Title: NCU01906, GCY protein, Neurospora crassa [Q7SHA0]

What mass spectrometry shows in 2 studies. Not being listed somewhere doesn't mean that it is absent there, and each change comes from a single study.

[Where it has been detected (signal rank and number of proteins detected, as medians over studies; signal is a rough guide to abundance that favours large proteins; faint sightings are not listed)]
- mycelium: no. 1300 of 3600 (1 study)
- conidia: no. 2200 of 3600 (1 study)
- cultured cells: no. 2300 of 3600 (1 study)